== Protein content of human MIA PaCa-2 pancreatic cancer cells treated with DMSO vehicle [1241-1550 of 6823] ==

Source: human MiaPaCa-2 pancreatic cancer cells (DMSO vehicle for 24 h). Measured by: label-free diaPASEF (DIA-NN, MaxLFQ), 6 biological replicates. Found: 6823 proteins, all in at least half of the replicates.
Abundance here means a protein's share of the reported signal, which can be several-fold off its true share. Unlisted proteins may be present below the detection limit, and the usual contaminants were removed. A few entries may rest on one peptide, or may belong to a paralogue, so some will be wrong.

symbol	abundance (%)	seen in
VKORC1L1	0.014	6/6
CTNNBL1	0.014	6/6
ARL6IP5	0.014	6/6
SPTBN1	0.014	6/6
TRIR	0.014	6/6
POLD1	0.014	6/6
ACP1	0.014	6/6
SON	0.014	6/6
SEPTIN9	0.014	6/6
TBL1XR1	0.014	6/6
ECH1	0.014	6/6
ELOB	0.014	6/6
UQCRQ	0.014	6/6
YKT6	0.014	6/6
PPIH	0.013	6/6
DNAJC8	0.013	6/6
MBLAC2	0.013	6/6
THOC2	0.013	6/6
MLEC	0.013	6/6
AP1M1	0.013	6/6
ABCD3	0.013	6/6
WDR36	0.013	6/6
SPTAN1	0.013	6/6
SELENOI	0.013	6/6
H1-10	0.013	6/6
PGRMC2	0.013	6/6
SCO1	0.013	6/6
CPSF7	0.013	6/6
HIBADH	0.013	6/6
NDUFA13	0.013	6/6
ADSL	0.013	6/6
CTH	0.013	6/6
ALDH1B1	0.013	6/6
GLS	0.013	6/6
LSM6	0.013	6/6
FYN/YES1/LYN/…	0.013	6/6
REXO2	0.013	6/6
NDUFS8	0.013	6/6
CIRBP	0.013	6/6
ACSL4/ACSL3	0.013	6/6
PITRM1	0.013	6/6
NCBP1	0.013	6/6
PGK2	0.013	6/6
RANGAP1	0.013	6/6
MGST3	0.013	6/6
FDXR	0.013	6/6
COPG2/COPG1	0.013	6/6
SPR	0.013	6/6
DDX19A/DDX19B	0.013	6/6
ERLIN1/ERLIN2	0.013	6/6
ATP5ME	0.013	6/6
UFD1	0.013	6/6
HUWE1	0.013	6/6
PSMG3	0.013	6/6
UBA5	0.013	6/6
PGM3	0.013	6/6
CPNE3	0.013	6/6
RANBP2	0.013	6/6
SH3GL1	0.013	6/6
LSM2	0.013	6/6
PWP2	0.013	6/6
SMARCA5/SMARCA1	0.013	6/6
SSR3	0.013	6/6
UFL1	0.013	6/6
EXOSC4	0.013	6/6
PPP6C	0.013	6/6
PICALM	0.013	6/6
ANK2/AFG3L2	0.013	6/6
MRPL4	0.013	6/6
COPS2	0.013	6/6
ERO1B/ERO1A	0.013	6/6
OCLN	0.013	6/6
EMC1	0.013	6/6
DDX46	0.013	6/6
ATP6V1E1	0.013	6/6
NOL11	0.013	6/6
FBXO22	0.013	6/6
MTDH	0.013	6/6
NIPSNAP2	0.013	6/6
POLDIP2	0.013	6/6
URB1	0.013	6/6
IMPDH1	0.013	6/6
ARFGEF2	0.013	6/6
PCNP	0.013	6/6
RAD50	0.013	6/6
SRSF11	0.013	6/6
SLC25A13	0.013	6/6
NUP205	0.013	6/6
STXBP3	0.013	6/6
DHCR24	0.013	6/6
SLC38A1	0.013	6/6
DYNC1LI1	0.013	6/6
TSFM	0.013	6/6
OPA1	0.013	6/6
NFIB/NFIC/NFIA/…	0.013	6/6
HADH	0.013	6/6
FAM50A	0.013	6/6
NDUFS7	0.013	6/6
LYAR	0.013	6/6
MYL6	0.013	6/6
SAFB	0.012	6/6
ACSL3	0.012	6/6
TRA2A	0.012	6/6
AKR7A2	0.012	6/6
SLC7A1	0.012	6/6
SLC39A14	0.012	6/6
UGGT1	0.012	6/6
WDR82	0.012	6/6
FEN1	0.012	6/6
CRBN	0.012	6/6
SF3A2	0.012	6/6
PPP1CB	0.012	6/6
MRPL1	0.012	6/6
CDK11B/CDK11A	0.012	6/6
DIAPH1	0.012	6/6
DNM2	0.012	6/6
TPR	0.012	6/6
C11orf68	0.012	6/6
COPS6	0.012	6/6
TCERG1	0.012	6/6
STK25/STK26/STK24	0.012	6/6
MRPL38	0.012	6/6
NCBP2	0.012	6/6
IMP3	0.012	6/6
FTSJ3	0.012	6/6
PPP1CA	0.012	6/6
GGCT	0.012	6/6
ACOT13	0.012	6/6
CRAT	0.012	6/6
DCTN2	0.012	6/6
NADK2	0.012	6/6
SCD	0.012	6/6
XRN2	0.012	6/6
ABCF1	0.012	6/6
SEC31A	0.012	6/6
FSCN1	0.012	6/6
FTL	0.012	6/6
OXA1L	0.012	6/6
RBM17	0.012	6/6
CRKL	0.012	6/6
SH3BGRL3	0.012	6/6
BCL6	0.012	6/6
NT5C2	0.012	6/6
CELF1	0.012	6/6
LUC7L/LUC7L2	0.012	6/6
STX4	0.012	6/6
PNRC1	0.012	5/6
CYRIB	0.012	6/6
RAB9A	0.012	6/6
IVD	0.012	6/6
ATP6V1B2	0.012	6/6
FLII	0.012	6/6
AQR	0.012	6/6
HDHD5	0.012	6/6
IDH3B	0.012	6/6
KPNA6	0.012	6/6
NUDT19	0.012	6/6
PDLIM7	0.012	6/6
SEPTIN6/SEPTIN8/SEPTIN11	0.012	6/6
HEBP1	0.012	6/6
SORD	0.012	6/6
CHMP1A	0.012	6/6
SERPINB8	0.012	6/6
EEA1	0.012	6/6
SNX12	0.012	6/6
IDE	0.012	6/6
TMEM106B	0.012	6/6
USP7	0.012	6/6
COMT	0.012	6/6
MRPL37	0.012	6/6
UMPS	0.012	6/6
LRRFIP1	0.012	6/6
RSU1	0.012	6/6
ITPA	0.012	6/6
TMED4	0.012	6/6
CMBL	0.012	6/6
MTREX	0.012	6/6
CSTF3	0.012	6/6
DNPH1	0.012	6/6
RAB18	0.012	6/6
NDUFS1	0.012	6/6
PRKAR2A	0.012	6/6
MRPS23	0.012	6/6
HCCS	0.012	6/6
HSDL2	0.012	6/6
TMEM167A	0.012	6/6
RBM33	0.012	6/6
HPCAL1	0.012	6/6
PEPD	0.012	6/6
COASY	0.012	6/6
PCBD1	0.012	6/6
CLDN4/CLDN3/CLDN9/…	0.012	6/6
MTA2	0.012	6/6
MRPL17	0.012	6/6
SLK	0.012	6/6
BAG6	0.012	6/6
NAXE	0.012	6/6
RNPEP	0.012	6/6
TMED5	0.012	6/6
COX20	0.012	6/6
CRIP2	0.012	6/6
QARS1	0.012	6/6
SLC30A1	0.011	6/6
FAHD1	0.011	6/6
GFPT2/GFPT1	0.011	6/6
CEBPZ	0.011	6/6
PPIF/PPIE	0.011	6/6
CHCHD2	0.011	6/6
PPID	0.011	6/6
CBX1	0.011	6/6
URI1	0.011	6/6
CFAP20	0.011	6/6
NDUFAF3	0.011	6/6
ZFR	0.011	6/6
BTF3L4	0.011	6/6
VBP1	0.011	6/6
ABCF2	0.011	6/6
NDUFA9	0.011	6/6
NIT2	0.011	6/6
CDC5L	0.011	6/6
CKMT1A	0.011	6/6
ADAM10	0.011	6/6
PDXK	0.011	6/6
DECR1	0.011	6/6
EDC4	0.011	6/6
DENR	0.011	6/6
CSNK2A2	0.011	6/6
DDX41	0.011	6/6
PSME2	0.011	6/6
DNAJB6	0.011	6/6
ASS1	0.011	6/6
UTP15	0.011	6/6
PYGM	0.011	6/6
SCARB2	0.011	6/6
MRM3	0.011	6/6
ATXN2L	0.011	6/6
SAE1	0.011	6/6
MAP2K2	0.011	6/6
NUDCD3	0.011	6/6
PAM16	0.011	6/6
ERC1	0.011	6/6
XPO5	0.011	6/6
COPE	0.011	6/6
MRPL55	0.011	6/6
SCAF4/SCAF8	0.011	6/6
AGPS	0.011	6/6
MCCC1	0.011	6/6
TBRG4	0.011	6/6
ELOVL5	0.011	6/6
TMEM70	0.011	6/6
HSD17B11	0.011	6/6
SLC29A1	0.011	6/6
TMA7	0.011	6/6
RRBP1	0.011	6/6
PDCD10	0.011	6/6
PPP1R7	0.011	6/6
ARHGEF2	0.011	6/6
ARHGAP1	0.011	6/6
ATL3	0.011	6/6
NUP214	0.011	6/6
CCDC47	0.011	6/6
CARS2	0.011	6/6
CLTA	0.011	6/6
WBP2	0.011	6/6
BPNT1	0.011	6/6
NAA16/NAA15	0.011	6/6
DHX29	0.011	6/6
GAPVD1	0.011	6/6
S100A6	0.011	6/6
ACADSB	0.011	6/6
UBE2K	0.011	6/6
BCCIP	0.011	6/6
SNAP91/PICALM	0.011	6/6
RER1	0.011	6/6
PROCR	0.011	6/6
MRPL21	0.011	6/6
GNS	0.011	6/6
STAU1	0.011	6/6
NUP98	0.011	6/6
LANCL1	0.011	6/6
LNPEP	0.011	6/6
PDCD2L	0.011	6/6
TRIP13	0.011	6/6
DST	0.011	6/6
SMU1	0.011	6/6
SRPK2/SRPK1	0.011	6/6
TM9SF4	0.011	6/6
COPS5	0.011	6/6
NDUFB4	0.011	6/6
DLG1	0.011	6/6
NOMO1/NOMO2	0.011	6/6
COX5B	0.011	6/6
ECI1	0.011	6/6
SUPT5H	0.011	6/6
SEC62	0.011	6/6
SYAP1	0.011	6/6
NIBAN2	0.011	6/6
NYAP1	0.011	3/6
SLFN5	0.011	6/6
GNPNAT1	0.011	6/6
CLCC1	0.011	6/6
G3BP2	0.011	6/6
BCL2L13	0.011	6/6
LSM8	0.011	6/6
PHF6	0.01	6/6
CKAP5	0.01	6/6
MRPL19	0.01	6/6
ISYNA1	0.01	6/6
FOXK1	0.01	6/6
TIAL1	0.01	6/6